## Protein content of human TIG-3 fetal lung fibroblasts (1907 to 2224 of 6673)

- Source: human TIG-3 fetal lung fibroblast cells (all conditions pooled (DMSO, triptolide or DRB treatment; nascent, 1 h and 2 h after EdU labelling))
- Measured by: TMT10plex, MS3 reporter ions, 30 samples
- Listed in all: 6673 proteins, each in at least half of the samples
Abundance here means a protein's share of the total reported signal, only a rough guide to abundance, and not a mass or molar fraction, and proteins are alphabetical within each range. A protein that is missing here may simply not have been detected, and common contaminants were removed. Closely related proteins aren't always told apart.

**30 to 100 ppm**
ABCC4; ABCF2; ACAP2; ACAT2; ACBD3; ACO2; ADRM1; ADSL; AFF4; AFG3L2; AGL; AK1.
AKAP13; ALCAM; ALDH16A1; ALDH1L2; ALDH7A1; AMOTL2; ANXA11; APIP; ARHGAP17; ARHGAP18; ARHGAP29; ARHGEF40.
ARID1B; ARID2; ARPC1B; ARPC5; ASCC2; ATG3; ATP11C; ATP6AP1; ATR; B2M; Alpha-1,3-mannosyl-glycoprotein 2-beta-N-acetylglucosaminyltransferase (B3KQ18); BACC1.
BAG6; BCAP31; BCAR3; BCCIP; BIN1; BRF1; C19orf53; CACNA2D1; CAP2; CAT; CC2D1A; CCDC22.
CD151; CD2BP2; CDK2; CDV3; CEP250; CHD1L; CHD2; CHUK; CKB; CLASP2; CLPB; CLPX.
COG6; COIL; COPS8; CPNE2; CPSF2; CPSF6; CTBP1; CTNNBL1; CWC22; DCAF13; DCAF7; DDX31.
DDX39A; DDX56; DECR1; DHX37; DIP2B; DLG5; DMAP1; DNMBP; DYNLRB1/DYNLRB2; EHMT2; EIF2B2; EIF2B3.
EIF3J; ENY2; EPN1; ERCC2; ERCC6L; ERGIC1; ERP29; ETFB; EXOC6B; FAM114A1; FANCD2; FNBP4.
FOCAD; GAPVD1; GATAD2A; GFPT2; GLUD1/GLUD2; GLYR1; GNB2/GNB4; GNL1; GSTO1; H1-1; HAUS6; HIP1R.
HLTF; HMGA1; HOMER3; HSPA12A; ILKAP; INTS4; IPO4; IPO8; ITGA5; JCAD; KIF14; KIF22.
KMT2A; KRI1; LAMB2; LAMTOR1; LARP4; LEMD2; LGALS3BP; LIG1; LLGL1; LRPAP1; LRRFIP1; LRRFIP2.
LSG1; LTN1; LUC7L; MAGED1; MAK16; MAPKAPK2; MAPRE2; MARK2; MARK3; MBD2; MCAM; MCMBP.
MCU; MESD; METAP2; MFAP1; MICOS13; MMP14; MORC2; MORC3; MRC2; MRPL20; MRPL39; MRPL44.
MRPL9; MRPS22; MRPS31; MRPS5; MRPS9; MXRA8; NAA10; NACC1; NCSTN; NDUFA9; NEK9; NELFCD.
NFIC; NFKB1; NHLRC2; NID2; NMD3; NNMT; NOP53; NSA2; NSRP1; NT5C2; NT5DC2; NUDCD1.
NUP58; NVL; OCIAD1; OGA; ORC3; OSTF1; PAK2; PARVB; PCDHGC3; PCF11; PDCD6; PDE12.
PEA15; PFDN5; PFKM; PHF6; PIGS; PIN1; PITRM1; PLCB3; PLK1; PMM2; PMS1; PNPT1.
POFUT2; POLD1; PPP2R3A; PPP6R3; PREB; PRKAA1; PRKAG1; PRKCSH; PSAT1; PSMB2; PTBP2; PTPRF.
PYGL; Translationally-controlled tumor protein (Q9NXW1); QSOX1; RAB35; RAB5A; RANBP6; RANBP9; RAP1GDS1; RBBP5; RER1; RFC2; RFTN1.
RNF214; RO60; RRP7A; S100A10; SCAF4; SDHA; SERPINB2; SERPINB8; SF1; SF3B5; SH3GLB1; SLC12A4.
SLC16A1; SLC16A3; SLC38A2; SMAP2; SMARCA2; SMARCAL1; SMNDC1; SNAP23; SNX17; SNX2; SNX27; SORBS3.
SPC25; SREK1; SRGAP2/SRGAP2B; SRPK2; STAG2; STAU2; STK10; STK39; STX18; STXBP1; SUMO1; SYNM.
SYNPO; TAF6; TANC1; TBCD; TELO2; TES; TFG; THOC3; THYN1; TIMM44; TIMM50; TRAM2.
TRIM16/TRIM16L; TRIM5; TRIM56; TRIP4; TRMT1; TTC1; TXNDC17; UBAP2; UBASH3B; UBE2C; UBR2; UCHL5.
UQCRC1; USP11; USP34; UTP6; VAPB; VPS13A; VPS16; VPS18; VPS26B; VPS33A; VPS39; VPS8.
VRK1; VRK2; WASF2; WASH2P/WASH3P/WASHC1; WDR26; WDR70; WDR74; XPC; XRCC4; YKT6; YTHDF3; YY1.
ZC3H4; ZMPSTE24; ZMYM4; ZNF148; ZNF207; ZNF346.